## rpmA (Large ribosomal subunit protein bL27) in Proteus mirabilis

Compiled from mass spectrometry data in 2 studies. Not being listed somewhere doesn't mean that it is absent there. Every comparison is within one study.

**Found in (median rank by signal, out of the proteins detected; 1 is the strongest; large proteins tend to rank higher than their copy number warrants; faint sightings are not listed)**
- cultured cells [no. 62 of 1700 (1 study)]
- biofilm (Proteus mirabilis with Enterococcus faecalis) [no. 470 of 5000 (1 study)]
- biofilm (Proteus mirabilis with Escherichia coli with Enterococcus faecalis) [no. 560 of 5700 (1 study)]
- biofilm (Proteus mirabilis with Escherichia coli) [no. 550 of 5300 (1 study)]